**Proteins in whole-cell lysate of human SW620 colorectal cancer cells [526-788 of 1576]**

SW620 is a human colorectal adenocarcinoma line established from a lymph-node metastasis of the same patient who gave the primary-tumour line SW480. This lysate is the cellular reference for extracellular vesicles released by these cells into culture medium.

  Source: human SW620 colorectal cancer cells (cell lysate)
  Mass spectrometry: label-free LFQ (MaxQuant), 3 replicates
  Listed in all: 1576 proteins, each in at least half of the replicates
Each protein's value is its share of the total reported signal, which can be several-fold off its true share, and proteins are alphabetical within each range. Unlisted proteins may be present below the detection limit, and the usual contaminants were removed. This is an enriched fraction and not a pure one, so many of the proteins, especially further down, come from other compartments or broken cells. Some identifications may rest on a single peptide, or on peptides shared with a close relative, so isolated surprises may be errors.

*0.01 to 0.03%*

| gene | protein |
| --- | --- |
| ABHD14B | Putative protein-lysine deacylase ABHD14B |
| ACAT2 | Acetyl-CoA acetyltransferase, cytosolic |
| ACIN1 | Apoptotic chromatin condensation inducer in the nucleus |
| ACOT7 | Cytosolic acyl coenzyme A thioester hydrolase |
| ACP1 | Low molecular weight phosphotyrosine protein phosphatase |
| ADK | Adenosine kinase |
| ADSL | Adenylosuccinate lyase (ASL) (EC 4.3.2.2) (Adenylosuccinase) |
| AIMP2 | Aminoacyl tRNA synthase complex-interacting multifunctional protein 2 |
| AKR1C3 | Aldo-keto reductase family 1 member C3 (Aldo-keto reductase family 1, member C3 (3-alpha hydroxysteroid dehydrogenase, type II), isoform CRA_a) |
| AKR7A2 | Aflatoxin B1 aldehyde reductase member 2 |
| ALDH2 | Aldehyde dehydrogenase, mitochondrial |
| ALDOC | Fructose-bisphosphate aldolase C |
| ANP32E | Acidic leucine-rich nuclear phosphoprotein 32 family member E |
| ANXA7 | Annexin A7 |
| AP1G1 | AP-1 complex subunit gamma-1 |
| APEH | Acylamino-acid-releasing enzyme |
| API5 | Apoptosis inhibitor 5 |
| ARCN1 | Coatomer subunit delta |
| ARPC1B | Actin-related protein 2/3 complex subunit 1B |
| ARPC5 | Actin-related protein 2/3 complex subunit 5 |
| ATAD3A | ATPase family AAA domain-containing protein 3A |
| ATP5F1C | ATP synthase F(1) complex subunit gamma, mitochondrial |
| ATP5PB | ATP synthase peripheral stalk subunit b, mitochondrial |
| ATP6V1B2 | V-type proton ATPase subunit B, brain isoform |
| BCLAF1 | Bcl-2-associated transcription factor 1 |
| BRIX1 | Ribosome biogenesis protein BRX1 homolog |
| BUB3 | Mitotic checkpoint protein BUB3 |
| CAPN1 | Calpain-1 catalytic subunit |
| CAPN2 | Calpain-2 catalytic subunit |
| CAPNS1 | Calpain small subunit 1 |
| CBR1 | Carbonyl reductase [NADPH] 1 |
| CD81 | Tetraspanin |
| CDK6 | Cyclin-dependent kinase 6 |
| CKAP5 | Cytoskeleton-associated protein 5 |
| CLIC4 | Chloride intracellular channel protein 4 |
| CNP | 2',3'-cyclic-nucleotide 3'-phosphodiesterase |
| COPB2 | Coatomer subunit beta' |
| COPZ1 | Coatomer subunit zeta-1 |
| COTL1 | Coactosin-like protein |
| COX4I1 | Cytochrome c oxidase subunit 4 isoform 1, mitochondrial |
| COX5A | Cytochrome c oxidase subunit 5A, mitochondrial |
| CPNE1 | Copine-1 |
| CSDE1 | Cold shock domain-containing protein E1 |
| CSNK2A1 | Casein kinase II subunit alpha |
| CSTB | Cystatin-B |
| CTNND1 | Catenin delta-1 |
| CTPS1 | CTP synthase 1 |
| CYRIB | CYFIP-related Rac1 interactor B |
| DCXR | L-xylulose reductase |
| DDX1 | ATP-dependent RNA helicase DDX1 |
| DEK | Protein DEK |
| DKC1 | H/ACA ribonucleoprotein complex subunit DKC1 |
| DLD | Dihydrolipoyl dehydrogenase, mitochondrial |
| DNAJB1 | DnaJ homolog subfamily B member 1 |
| DPP3 | Dipeptidyl peptidase 3 (EC 3.4.14.4) (Dipeptidyl aminopeptidase III) (Dipeptidyl peptidase III) |
| DYNLL1 | Dynein light chain 1, cytoplasmic |
| EDC4 | Enhancer of mRNA-decapping protein 4 |
| EEF1A2 | Elongation factor 1-alpha 2 |
| EFHD2 | EF-hand domain-containing protein D2 |
| EIF3C | Eukaryotic translation initiation factor 3 subunit C |
| EIF3E | Eukaryotic translation initiation factor 3 subunit E |
| EIF3G | Eukaryotic translation initiation factor 3 subunit G |
| EIF3I | Eukaryotic translation initiation factor 3 subunit I |
| EIF4A3 | Eukaryotic initiation factor 4A-III |
| EIF4B | Eukaryotic translation initiation factor 4B |
| EIF4G2 | Eukaryotic translation initiation factor 4 gamma 2 (Eukaryotic translation initiation factor 4 gamma, 2, isoform CRA_b) |
| EIF5B | Eukaryotic translation initiation factor 5B |
| EPB41L2 | Band 4.1-like protein 2 |
| ESD | S-formylglutathione hydrolase |
| ETF1 | Eukaryotic peptide chain release factor subunit 1 |
| EWSR1 | RNA-binding protein EWS |
| FARSA | Phenylalanine--tRNA ligase alpha subunit |
| FDPS | Farnesyl pyrophosphate synthase |
| FH | Fumarate hydratase, mitochondrial |
| FKBP1A | Peptidyl-prolyl cis-trans isomerase FKBP1A |
| GCN1 | Stalled ribosome sensor GCN1 |
| GFPT1 | Glutamine--fructose-6-phosphate aminotransferase [isomerizing] 1 |
| GLO1 | Lactoylglutathione lyase |
| GLOD4 | Glyoxalase domain-containing protein 4 |
| GLS | Glutaminase kidney isoform, mitochondrial |
| GMDS | GDP-mannose 4,6 dehydratase |
| GMPS | GMP synthase [glutamine-hydrolyzing] |
| GNB2 | Guanine nucleotide-binding protein G(I)/G(S)/G(T) subunit beta-2 |
| GNPDA1 | Glucosamine-6-phosphate deaminase 1 |
| GOT1 | Aspartate aminotransferase, cytoplasmic |
| GRB2 | Growth factor receptor-bound protein 2 |
| GRHPR | Glyoxylate reductase/hydroxypyruvate reductase |
| GSPT1 | Eukaryotic peptide chain release factor GTP-binding subunit ERF3A |
| GSS | Glutathione synthetase |
| GSTK1 | Glutathione S-transferase kappa 1 |
| HADHB | Trifunctional enzyme subunit beta, mitochondrial |
| HDAC2 | Histone deacetylase 2 |
| HLA-A | HLA class I histocompatibility antigen, A alpha chain |
| HNRNPUL1 | Heterogeneous nuclear ribonucleoprotein U-like protein 1 |
| IDH3A | Isocitrate dehydrogenase |
| IGF2BP1 | Insulin-like growth factor 2 mRNA-binding protein 1 |
| INF2 | Inverted formin-2 |
| ITPA | Inosine triphosphate pyrophosphatase |
| KIF5B | Kinesin-1 heavy chain |
| KRAS | GTPase KRas |
| LAD1 | Ladinin-1 (Lad-1) |
| LARS1 | Leucine--tRNA ligase, cytoplasmic |
| LGALS3BP | Galectin-3-binding protein |
| LMNB2 | Lamin-B2 |
| LMO7 | LIM domain only protein 7 |
| LONP1 | Lon protease homolog, mitochondrial (EC 3.4.21.-) (Lon protease-like protein) (LONP) (Mitochondrial ATP-dependent protease Lon) (Serine protease 15) |
| LUC7L2 | Putative RNA-binding protein Luc7-like 2 |
| MCTS1 | Malignant T-cell-amplified sequence 1 |
| MRTO4 | mRNA turnover protein 4 homolog |
| MT-CO2 | Cytochrome c oxidase subunit 2 |
| MTAP | S-methyl-5'-thioadenosine phosphorylase (EC 2.4.2.28) (5'-methylthioadenosine phosphorylase) (MTA phosphorylase) (MTAP) (MTAPase) |
| MTCH2 | Mitochondrial carrier homolog 2 |
| MTREX | Exosome RNA helicase MTR4 |
| MYBBP1A | Myb-binding protein 1A |
| MYO1B | Unconventional myosin-Ib |
| MYOF | Myoferlin |
| NAMPT | Nicotinamide phosphoribosyltransferase |
| NAP1L4 | Nucleosome assembly protein 1-like 4 |
| NHERF1 | Na(+)/H(+) exchange regulatory cofactor NHE-RF1 |
| NOLC1 | Nucleolar and coiled-body phosphoprotein 1 |
| NOP2 | 28S rRNA (cytosine(4447)-C(5))-methyltransferase |
| NOP56 | Nucleolar protein 56 |
| NOP58 | Nucleolar protein 58 |
| NPEPPS | Aminopeptidase (EC 3.4.11.-) |
| NPM3 | Nucleoplasmin-3 |
| NSUN2 | RNA cytosine C(5)-methyltransferase NSUN2 |
| NUDT5 | ADP-sugar pyrophosphatase |
| NUMA1 | Nuclear mitotic apparatus protein 1 |
| NUP210 | Nuclear pore membrane glycoprotein 210 |
| NUP93 | Nuclear pore complex protein Nup93 |
| NUTF2 | Nuclear transport factor 2 |
| OTUB1 | Ubiquitin thioesterase OTUB1 |
| PABPC4 | Polyadenylate-binding protein (PABP) |
| PABPN1 | Polyadenylate-binding protein 2 |
| PAFAH1B1 | Platelet-activating factor acetylhydrolase IB subunit beta |
| PAFAH1B2 | Platelet-activating factor acetylhydrolase IB subunit alpha2 |
| PCBD1 | Pterin-4-alpha-carbinolamine dehydratase |
| PCMT1 | Protein-L-isoaspartate O-methyltransferase (EC 2.1.1.77) |
| PDCD6 | Programmed cell death protein 6 |
| PGLS | 6-phosphogluconolactonase |
| PHGDH | D-3-phosphoglycerate dehydrogenase |
| PITPNB | Phosphatidylinositol transfer protein beta isoform |
| PLS1 | Plastin-1 |
| PPIF | Peptidyl-prolyl cis-trans isomerase F, mitochondrial |
| PPM1G | Protein phosphatase 1G |
| PRMT5 | Protein arginine N-methyltransferase 5 |
| PSMA3 | Proteasome subunit alpha type-3 |
| PSMB1 | Proteasome subunit beta type-1 |
| PSMB2 | Proteasome subunit beta type-2 |
| PSMB3 | Proteasome subunit beta type-3 |
| PSMB4 | Proteasome subunit beta type-4 |
| PSMB5 | Proteasome subunit beta type-5 |
| PSMB6 | Proteasome subunit beta type-6 |
| PSMC1 | 26S proteasome regulatory subunit 4 |
| PSMC2 | 26S proteasome regulatory subunit 7 |
| PSMC3 | 26S proteasome regulatory subunit 6A |
| PSMC4 | 26S proteasome regulatory subunit 6B |
| PSMC5 | 26S proteasome regulatory subunit 8 |
| PSMC6 | 26S proteasome regulatory subunit 10B |
| PSMD1 | 26S proteasome non-ATPase regulatory subunit 1 |
| PSMD12 | 26S proteasome non-ATPase regulatory subunit 12 |
| PSMD13 | 26S proteasome non-ATPase regulatory subunit 13 |
| PSMD14 | 26S proteasome non-ATPase regulatory subunit 14 |
| PSMD6 | 26S proteasome non-ATPase regulatory subunit 6 |
| PSMD7 | 26S proteasome non-ATPase regulatory subunit 7 |
| PSMD8 | 26S proteasome non-ATPase regulatory subunit 8 |
| PSME2 | Proteasome activator complex subunit 2 |
| PSMG2 | Proteasome assembly chaperone 2 |
| PTMA | Prothymosin alpha |
| PUF60 | Poly(U)-binding-splicing factor PUF60 |
| PYCR2 | Pyrroline-5-carboxylate reductase 2 |
| PYGB | Glycogen phosphorylase, brain form |
| QDPR | Dihydropteridine reductase |
| RAB14 | Ras-related protein Rab-14 |
| RAB1B | Ras-related protein Rab-1B |
| RAB2A | Ras-related protein Rab-2A |
| RAD23B | UV excision repair protein RAD23 homolog B |
| RANGAP1 | Ran GTPase-activating protein 1 |
| RAP1B | Ras-related protein Rap-1b |
| RARS1 | Arginine--tRNA ligase, cytoplasmic |
| RBM14 | RNA-binding protein 14 |
| RBM3 | RNA-binding protein 3 |
| RBM39 | RNA-binding protein 39 |
| RBM8A | RNA-binding protein 8A |
| RCC1 | Regulator of chromosome condensation |
| RCN1 | Reticulocalbin-1 |
| RECQL | ATP-dependent DNA helicase Q1 |
| RNH1 | Ribonuclease inhibitor |
| RPA1 | Replication protein A 70 kDa DNA-binding subunit |
| RPL29 | Large ribosomal subunit protein eL29 |
| RPL37A | 60S ribosomal protein L37a (Ribosomal protein L37a, isoform CRA_c) |
| RPL38 | 60S ribosomal protein L38 |
| RPS21 | 40S ribosomal protein S21 |
| RRBP1 | Ribosome-binding protein 1 |
| RSL1D1 | Ribosomal L1 domain-containing protein 1 |
| RTCB | RNA-splicing ligase RtcB homolog |
| RTN4 | Reticulon-4 |
| S100A10 | Protein S100-A10 |
| S100A11 | Protein S100-A11 |
| S100A6 | Protein S100 (S100 calcium-binding protein) |
| SAFB | Scaffold attachment factor B1 |
| SAR1A | Small COPII coat GTPase SAR1A |
| SARNP | SAP domain-containing ribonucleoprotein |
| SARS | Serine--tRNA ligase, cytoplasmic |
| SDHA | Succinate dehydrogenase [ubiquinone] flavoprotein subunit, mitochondrial |
| SEC24C | Protein transport protein Sec24C |
| SEPTIN2 | Septin-2 |
| SEPTIN7 | Septin-7 |
| SERPINB1 | Leukocyte elastase inhibitor |
| SF1 | Splicing factor 1 |
| SF3A3 | Splicing factor 3A subunit 3 |
| SFXN1 | Sideroflexin-1 |
| SLC25A11 | Mitochondrial 2-oxoglutarate/malate carrier protein |
| SLC25A13 | Electrogenic aspartate/glutamate antiporter SLC25A13, mitochondrial |
| SLC7A5 | Large neutral amino acids transporter small subunit 1 |
| SMARCA5 | SWI/SNF-related matrix-associated actin-dependent regulator of chromatin subfamily A member 5 |
| SMC1A | Structural maintenance of chromosomes protein 1A |
| SMC2 | Structural maintenance of chromosomes protein 2 |
| SMS | Spermine synthase |
| SNRPE | Small nuclear ribonucleoprotein E |
| SNU13 | NHP2-like protein 1 |
| SRM | Spermidine synthase |
| SRP14 | Signal recognition particle 14 kDa protein |
| SRP68 | Signal recognition particle subunit SRP68 |
| SRP72 | Signal recognition particle subunit SRP72 |
| SRRT | Serrate RNA effector molecule homolog |
| SRSF10 | Serine/arginine-rich-splicing factor 10 |
| SRSF6 | Serine/arginine-rich splicing factor 6 |
| STOML2 | Stomatin-like protein 2, mitochondrial |
| SUB1 | Activated RNA polymerase II transcriptional coactivator p15 |
| SUGT1 | Protein SGT1 homolog |
| SUMO2 | Small ubiquitin-related modifier 2 |
| TARDBP | TAR DNA-binding protein 43 |
| THRAP3 | Thyroid hormone receptor-associated protein 3 |
| TKFC | Triokinase/FMN cyclase |
| TMED10 | Transmembrane emp24 domain-containing protein 10 |
| TMEM33 | Transmembrane protein 33 |
| TMPO | Lamina-associated polypeptide 2, isoforms beta/gamma |
| TNPO1 | Transportin-1 |
| TOMM22 | Mitochondrial import receptor subunit TOM22 homolog |
| TOMM34 | Mitochondrial import receptor subunit TOM34 |
| TOMM40 | Mitochondrial import receptor subunit TOM40 homolog |
| TOP2B | DNA topoisomerase 2 (EC 5.99.1.3) |
| TPD52L2 | Tumor protein D54 |
| TPP2 | Tripeptidyl-peptidase 2 |
| TRA2B | Transformer-2 protein homolog beta |
| TSN | Translin |
| TTLL12 | Tubulin--tyrosine ligase-like protein 12 |
| TUBB3 | Tubulin beta-3 chain |
| TWF2 | Twinfilin-2 |
| U2AF2 | Splicing factor U2AF 65 kDa subunit |
| UBE2K | Ubiquitin-conjugating enzyme E2 K |
| UBE2L3 | Ubiquitin-conjugating enzyme E2 L3 |
| UCHL3 | Ubiquitin carboxyl-terminal hydrolase isozyme L3 |
| UGP2 | UTP--glucose-1-phosphate uridylyltransferase |
| UPF1 | Regulator of nonsense transcripts 1 |
| USP14 | Ubiquitin carboxyl-terminal hydrolase 14 |
| USP5 | Ubiquitin carboxyl-terminal hydrolase 5 |
| VAPA | Vesicle-associated membrane protein-associated protein A |
| VDAC3 | Non-selective voltage-gated ion channel VDAC3 |
| VPS35 | Vacuolar protein sorting-associated protein 35 |
| WARS1 | Tryptophan--tRNA ligase, cytoplasmic |
| YWHAH | 14-3-3 protein eta |